## PE P-20:1_22:4

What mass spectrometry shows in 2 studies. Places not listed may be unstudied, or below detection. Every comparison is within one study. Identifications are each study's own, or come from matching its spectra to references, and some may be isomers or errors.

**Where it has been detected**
superior frontal grey matter (Homo sapiens) — 1 study
superior frontal white matter (Homo sapiens) — 1 study
superior parietal grey matter (Homo sapiens) — 1 study
superior parietal white matter (Homo sapiens) — 1 study
bone marrow-derived macrophages (Mus musculus) — 1 study